== LAMB2, Laminin beta 2-like chain(predicted), Gallus gallus ==

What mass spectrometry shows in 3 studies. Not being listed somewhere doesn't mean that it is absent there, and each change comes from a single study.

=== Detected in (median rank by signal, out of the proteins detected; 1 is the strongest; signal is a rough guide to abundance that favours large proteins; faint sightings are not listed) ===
- bursa of Fabricius (Gallus gallus with Reticuloendotheliosis virus)	rank 290 of 5600 (1 study)
- breast muscle	rank 430 of 1300 (1 study)
- liver	rank 2900 of 5300 (1 study)